== Flavobacterium johnsoniae Fjoh_0957 (Delta-aminolevulinic acid dehydratase) ==

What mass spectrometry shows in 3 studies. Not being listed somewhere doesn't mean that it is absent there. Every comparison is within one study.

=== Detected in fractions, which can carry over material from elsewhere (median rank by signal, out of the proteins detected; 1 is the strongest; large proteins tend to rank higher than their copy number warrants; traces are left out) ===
• cultured cells, culture medium | no. 190 of 1200 (1 study)
• cultured cells, soluble fraction | no. 270 of 2400 (1 study)
• cultured cells, outer membrane | no. 480 of 1800 (1 study)
• cultured cells, membranes | no. 470 of 1600 (1 study)